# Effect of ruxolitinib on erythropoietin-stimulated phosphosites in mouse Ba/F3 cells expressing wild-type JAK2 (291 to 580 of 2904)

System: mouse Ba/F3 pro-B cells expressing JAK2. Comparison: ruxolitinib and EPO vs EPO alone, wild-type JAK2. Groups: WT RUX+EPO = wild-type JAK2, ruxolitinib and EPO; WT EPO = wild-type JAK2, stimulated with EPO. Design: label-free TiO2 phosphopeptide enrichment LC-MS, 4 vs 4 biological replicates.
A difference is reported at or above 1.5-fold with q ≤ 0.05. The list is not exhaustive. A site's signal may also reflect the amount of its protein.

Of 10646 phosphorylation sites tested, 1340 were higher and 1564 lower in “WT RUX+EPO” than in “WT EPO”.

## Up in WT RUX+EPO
gene,site,accession,fold_change,replicates_agreeing
Frmd6,S525,Q8C0V9,4.4-fold,4/4
Fkbp15,S310,Q6P9Q6,4.4-fold,4/4
Nedd4l,S516,Q8CFI0,4.4-fold,4/4
Zc3hc1,S410,Q80YV2,4.3-fold,4/4
Scrib,T1555,Q80U72,4.3-fold,2/2
Ralgapb,S716,Q8BQZ4,4.3-fold,4/4
Sec16a,S1030,E9QAT4,4.3-fold,4/4
Dbr1,S489,Q923B1,4.3-fold,4/4
C2cd5,S661,Q7TPS5,4.3-fold,4/4
Dtl,S618,Q3TLR7,4.2-fold,4/4
Palm,T145,Q9Z0P4,4.2-fold,4/4
Slain2,S354,Q8CI08,4.2-fold,4/4
Rai1,S551 and/or S554,Q61818,4.2-fold,4/4
Ripor1,T351,Q68FE6,4.2-fold,4/4
Arhgef11,T702,Q68FM7,4.1-fold,4/4
Scrib,S1557,Q80U72,4.1-fold,2/2
Ncapg,T1003,E9PWG6,4.1-fold,4/4
Map1a,S2226,Q9QYR6,4.1-fold,4/4
Eif4g1,T214,Q6NZJ6,4.1-fold,2/2
Kmt2b,S579,O08550,4.1-fold,4/4
Cd300lf,S229,Q6SJQ7,4-fold,4/4
Sipa1l1,S255,Q8C0T5,4-fold,4/4
Dclre1a,S529,Q9JIC3,4-fold,4/4
Glcci1,T340,Q8K3I9,4-fold,4/4
Spen,S766,Q62504,4-fold,3/3
Epn1,T415,Q80VP1,4-fold,2/2
Sipa1l1,S1687,Q8C0T5,3.9-fold,4/4
Sipa1l1,S1690,Q8C0T5,3.9-fold,4/4
Jmy,S704,Q9QXM1,3.9-fold,4/4
Kmt2b,T597,O08550,3.9-fold,4/4
Kmt2b,S591,O08550,3.9-fold,4/4
Xrn2,S473,Q9DBR1,3.9-fold,3/3
Nup133,S492,Q8R0G9,3.8-fold,4/4
Ddx39a,S37,Q8VDW0,3.8-fold,4/4
Asf1a,S175,Q9CQE6,3.8-fold,4/4
Ncapd2,S575,Q8K2Z4,3.8-fold,3/3
Dtl,T507,Q3TLR7,3.8-fold,4/4
Gramd4,S79,Q8CB44,3.7-fold,4/4
Zeb2,S784,Q9R0G7,3.7-fold,4/4
Supt6h,T1532 and/or S1535,Q62383,3.7-fold,4/4
Bysl,S166,O54825,3.7-fold,4/4
Bysl,S169,O54825,3.7-fold,4/4
Dpf2,T248,Q61103,3.7-fold,4/4
Dcp1a,S543,Q91YD3,3.7-fold,4/4
Xrn2,S485,Q9DBR1,3.7-fold,4/4
Ino80,S48,Q6ZPV2,3.7-fold,4/4
P2ry1,S354,P49650,3.7-fold,4/4
Tp53bp1,S571,P70399,3.7-fold,4/4
Kcnq5,S448,Q9JK45,3.6-fold,4/4
Adam17,S794,Q9Z0F8,3.6-fold,4/4
Spn,S357,P15702,3.6-fold,4/4
Plekhm1,T435,Q7TSI1,3.6-fold,2/2
Gramd4,S75,Q8CB44,3.5-fold,4/4
Plcl2,S87,Q8K394,3.5-fold,4/4
Sap30,S138,O88574,3.5-fold,4/4
Pds5b,S1356,Q4VA53,3.5-fold,4/4
Mink1,S746,Q9JM52,3.5-fold,4/4
Osbpl11,S182,Q8CI95,3.4-fold,4/4
Tsc22d4,T183,Q9EQN3,3.4-fold,4/4
Rab44,S520,Q8CB87,3.4-fold,4/4
Arhgef11,S291 and/or S295,Q68FM7,3.4-fold,4/4
Tlk2,S35,O55047,3.4-fold,3/3
Tmem131,S1338,O70472,3.4-fold,2/2
Arhgef2,S174,Q60875,3.4-fold,4/4
Rprd2,S374,Q6NXI6,3.4-fold,4/4
Dpf2,S244,Q61103,3.4-fold,4/4
Chd8,T2206,Q09XV5,3.4-fold,4/4
Ahctf1,T1224,Q8CJF7,3.3-fold,4/4
Znf687,S1184 and/or S1191,Q9D2D7,3.3-fold,4/4
Plekhg3,S766,Q4VAC9,3.3-fold,4/4
Washc2,S1169,Q6PGL7,3.3-fold,4/4
Card9,S424,A2AIV8,3.3-fold,3/3
Reps1,S539,O54916,3.3-fold,4/4
Pi4ka,S268,E9Q3L2,3.3-fold,4/4
Tmem131,S1341,O70472,3.3-fold,3/3
Fnbp4,S435,Q6ZQ03,3.3-fold,4/4
Tlk2,S34,O55047,3.3-fold,4/4
Akap13,S2527,E9Q394,3.3-fold,4/4
Sptbn1,S2340,Q62261,3.3-fold,3/3
Elf2,S372,Q9JHC9,3.3-fold,4/4
Ezh2,S366,Q61188,3.2-fold,4/4

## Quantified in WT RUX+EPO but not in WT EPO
gene,residue,protein_id,replicates_detected
Rab44,T404,Q8CB87,4/4
Tmem51,S151,Q99LG1,4/4
Kidins220,S1385,E9Q9B7,4/4
Arhgef6,S639,Q8K4I3,4/4
Mphosph9,S549,A6H5Y1,4/4
Chd6,S36,A3KFM7,4/4
Fam178a,S20,E9Q839,4/4
Fam117a,S36,Q7TNF9,4/4
Dot1l,S619,F7CVL0,4/4
Zfyve26,S609,Q5DU37,4/4
Hectd1,S1572,Q69ZR2,4/4
Ehmt2,S1240,Q9Z148,4/4
Mki67,S2257,E9PVX6,4/4
Hdgfl2,S391,Q3UMU9,4/4
Map1a,S981,Q9QYR6,4/4
Kat6a,S1860,Q8BZ21,4/4
Fxr1,T398 and/or S401,Q61584,4/4
Kat6a,S1254,Q8BZ21,4/4
Kidins220,T1380,E9Q9B7,4/4
Ankrd11,S1676,E9Q4F7,4/4
Irag1,S471,Q9WUX5,4/4
Mcrip1,S17,Q3UGS4,4/4
Ssx2ip,S537 and/or S541,Q8VC66,4/4
Prp4k,S381,Q61136,4/4
Tp53bp1,S523,P70399,4/4
Zc3h13,S211,E9Q784,4/4
U2surp,S238,Q6NV83,4/4
Deaf1,T172,Q9Z1T5,4/4
Mybbp1a,T1277,Q7TPV4,4/4
Plekhg3,S746 and/or T750,Q4VAC9,4/4
Tp53bp1,T841,P70399,4/4
Sltm,S1011,Q8CH25,4/4
Tiam1,S1463,Q60610,4/4
Ing5,S118,Q9D8Y8,4/4
Zmynd8,S470,Q3UH28,4/4
Tlr4,S788 and/or T791,Q9QUK6,4/4
Rapgef6,S1157,Q5NCJ0,4/4
Msl3,S403,Q9WVG9,4/4
Klhl22,T605,Q99JN2,4/4
Tex2,S203,Q6ZPJ0,4/4
Krit1,S274 and/or S277,Q6S5J6,4/4
Ranbp2,S947 and/or S954,Q9ERU9,4/4
Itprid2,S643,Q922B9,4/4
Pdlim5,S356,Q8CI51,4/4
Tulp1,S284,Q9Z273,4/4
Snrnp200,S1607,Q6P4T2,4/4

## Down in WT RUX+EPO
symbol,residue,accession,fold_change,replicates_agreeing
Ppp2r5c,S497,Q60996,7.1-fold,2/2
Cenpe,S2426,Q6RT24,7.1-fold,4/4
Cdkn2aip,S124,Q8BI72,7-fold,2/2
Bin2,S392,D3Z6Q9,7-fold,4/4
Orc1,S377,Q9Z1N2,6.9-fold,2/2
Mki67,S588,E9PVX6,6.9-fold,4/4
Arhgap19,S422,Q8BRH3,6.8-fold,3/3
Stk3,S316,Q9JI10,6.7-fold,3/3
Mki67,S561,E9PVX6,6.7-fold,4/4
Kdm3b,S279,Q6ZPY7,6.6-fold,3/3
Zzef1,S1538,Q5SSH7,6.6-fold,4/4
Med1,S770,Q925J9,6.6-fold,2/2
Larp1,T765,Q6ZQ58,6.5-fold,4/4
Larp1,T762,Q6ZQ58,6.5-fold,4/4
Chd1,S1619,P40201,6.4-fold,2/2
Ap4e1,S851,Q80V94,6.4-fold,4/4
Rbm7,S203,Q9CQT2,6.4-fold,4/4
Ahi1,S974,Q8K3E5,6.4-fold,2/2
Pdcd4,S76,Q61823,6.3-fold,2/2
Pnn,S698,O35691,6.3-fold,4/4
Rps6kb2,S423,Q9Z1M4,6.3-fold,2/2
Kif4,S802,P33174,6.2-fold,4/4
Htatsf1,S404,Q8BGC0,6.2-fold,4/4
Phf3,S1909,B2RQG2,6.2-fold,3/3
Abl2,S822,Q4JIM5,6.2-fold,3/3
Enah,S144,Q03173,6.2-fold,3/3
Numa1,S1874,E9Q7G0,6.2-fold,4/4
Rps6,S236,P62754,6.2-fold,4/4
Hmgn1,S24,P18608,6.1-fold,4/4
Rps6,S240,P62754,6.1-fold,4/4
Tbkbp1,S388,A2A9T0,6.1-fold,4/4
Phf3,S839,B2RQG2,6.1-fold,3/3
Htatsf1,S408,Q8BGC0,6.1-fold,4/4
Wnk1,S165,P83741,6-fold,4/4
Ppp1r9b,S100,Q6R891,6-fold,4/4
Dock2,T1674,Q8C3J5,6-fold,4/4
Zc3hc1,S369,Q80YV2,6-fold,2/2
Bicd2,S411,Q921C5,5.9-fold,2/2
Trim33,S1134,Q99PP7,5.9-fold,4/4
Etv3,S245,Q8R4Z4,5.8-fold,4/4
Etv3,S250,Q8R4Z4,5.8-fold,4/4
Akap8,S201,Q9DBR0,5.8-fold,3/3
Akt1s1,T247,Q9D1F4,5.8-fold,2/2
Wdr62,S1234,Q3U3T8,5.8-fold,3/3
Rfx5,S308,Q9JL61,5.7-fold,2/2
Rif1,S2178,Q6PR54,5.7-fold,2/2
Srpk2,S490,O54781,5.7-fold,3/3
Mki67,S404,E9PVX6,5.7-fold,4/4
Eif4b,S422,Q8BGD9,5.7-fold,4/4
Fbxo34,S19,Q80XI1,5.7-fold,3/3
Nop56,S465,Q9D6Z1,5.7-fold,2/2
Prkd2,S198,Q8BZ03,5.6-fold,4/4
Jmjd1c,S459,Q69ZK6,5.6-fold,3/3
Srpk2,S487,O54781,5.5-fold,4/4
Ripk1,S321,Q60855,5.5-fold,4/4
Aak1,S844,Q3UHJ0,5.5-fold,3/3
Irag1,S382,Q9WUX5,5.5-fold,2/2
Mki67,S1587,E9PVX6,5.5-fold,4/4
Supt20h,S520,Q7TT00,5.4-fold,3/3
Nbeal2,S2727,Q6ZQA0,5.4-fold,4/4
Hmgn1,S20,P18608,5.4-fold,4/4
Bms1,S660,Q6PGF5,5.4-fold,4/4
Psmb10,S229,O35955,5.3-fold,2/2
Gle1,S352,Q8R322,5.3-fold,3/3
Top2a,S1422,Q01320,5.3-fold,4/4
Ripk1,S332,Q60855,5.3-fold,4/4
Chmp1a,S182,Q921W0,5.3-fold,3/3
Zc3hc1,S353,Q80YV2,5.3-fold,4/4
Gab2,S142,Q9Z1S8,5.3-fold,4/4
Chd2,S1727,E9PZM4,5.3-fold,4/4
Phf3,S660,B2RQG2,5.3-fold,3/3
Cdca5,S151,Q9CPY3,5.2-fold,2/2
Hdac1,S421,O09106,5.2-fold,2/2
Baz1b,S345,Q9Z277,5.2-fold,4/4
Ampd2,S45,Q9DBT5,5.2-fold,4/4
Chmp2b,S187,Q8BJF9,5.2-fold,4/4
Cmtr1,S28,Q9DBC3,5.1-fold,4/4
Larp1,T1048,Q6ZQ58,5.1-fold,3/3
Pim2,T74,Q62070,5.1-fold,4/4
Vps72,S102,Q62481,5.1-fold,3/3
Zc3h11a,S289,Q6NZF1,5.1-fold,4/4
Mindy1,S103,Q76LS9,5-fold,4/4

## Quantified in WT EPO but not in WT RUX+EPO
gene,site,accession,replicates_detected
Stim2,S719,P83093,4/4
Plcl2,S124,Q8K394,4/4
Nfatc3,S344,P97305,4/4
Q80WR5,S22,Q80WR5,4/4
Aftph,S858 and/or S860,Q80WT5,4/4
Abi1,S296,Q8CBW3,4/4
Cep170b,S421,Q80U49,4/4
Mphosph9,S749,A6H5Y1,4/4
Prrc2b,S415,Q7TPM1,4/4
Srrm2,T831,Q8BTI8,4/4
Fam193b,S813,Q3U2K0,4/4
Kif15,T1144,Q6P9L6,4/4
Thrap3,S802,Q569Z6,4/4
Zeb2,S763,Q9R0G7,4/4
Dmxl1,S572,Q6PNC0,4/4
Plcl2,T122,Q8K394,4/4
Taf12,T46,Q8VE65,4/4
Sacs,T4263,Q9JLC8,4/4
Araf,S186,P04627,4/4
Atrx,S1979,Q61687,4/4
Hdac5,S650,Q9Z2V6,4/4
Ctdspl2,S134,Q8BG15,4/4
Znf326,S56,O88291,4/4
Baz2b,S611 and/or S613,A2AUY4,4/4
Vamp3,S2,P63024,4/4
Tcp11l2,S55,Q8K1H7,4/4
Phf21a,T453,Q6ZPK0,4/4
Bod1l,T2890,E9Q6J5,4/4
Gab2,Y632,Q9Z1S8,4/4
Atxn2l,S633,Q7TQH0,4/4
Tacc1,S284,Q6Y685,4/4
Znf318,S721,Q99PP2,4/4
Zdhhc5,S406,Q8VDZ4,4/4
Zdhhc5,S395,Q8VDZ4,4/4
Zdhhc5,S398,Q8VDZ4,4/4
Med1,S795,Q925J9,4/4
Ep300,S12,B2RWS6,4/4
Kat6a,S1256,Q8BZ21,4/4
Mllt6,S411,B1AR09,4/4
Rpap1,S266,Q80TE0,4/4
Tpr,S1730,F6ZDS4,4/4
Cul4b,S82,A2A432,4/4
Nasp,S483,Q99MD9,4/4
Nckap5l,S1280,Q6GQX2,4/4
Raver1,S290,Q9CW46,4/4
Ncf4,S161,P97369,4/4
Utp14a,S432,Q640M1,4/4
Ybx1,S207,P62960,4/4
Med14,S983,A2ABV5,4/4
Eif4g3,T401,Q80XI3,4/4
Hdgfl2,S450,Q3UMU9,4/4
Cdt1,T165,Q8R4E9,4/4
Wfs1,S9,P56695,4/4
Wfs1,T5,P56695,4/4
Dbnl,S291,Q62418,4/4
Ptch1,T1181 and/or S1183,Q61115,4/4
Ddit3,S81,P35639,4/4
Ggt7,S72,Q99JP7,4/4
Nup153,S183,E9Q3G8,4/4
Mrtfb,S225,P59759,4/4
Mdn1,S2906,A2ANY6,4/4
Zbtb7a,S537,O88939,4/4
Mis18bp1,S134,Q80WQ8,4/4
Nck1,S91,Q99M51,4/4
Phip,S674,Q8VDD9,4/4
Vav1,S182,P27870,4/4
Rad51ap1,S297,Q8C551,4/4
Map1a,S1159 and/or T1162,Q9QYR6,4/4
Prrc2a,S889,Q7TSC1,4/4
Arap1,S232,Q4LDD4,4/4
Triobp,S638,Q99KW3,4/4
Helz,S1785,Q6DFV5,4/4
Hivep1,S1683,Q03172,4/4
Ece2,T6,Q80Z60-3,4/4
Cul4b,T140,A2A432,4/4
Cdk14,S95,O35495,4/4
Fv4,S677,P11370,4/4
Hsf1,T362 and/or T365,P38532,4/4
Zc3h14,S331,Q8BJ05,4/4
Rrp12,S1069,Q6P5B0,4/4
Pbrm1,S505,Q8BSQ9,4/4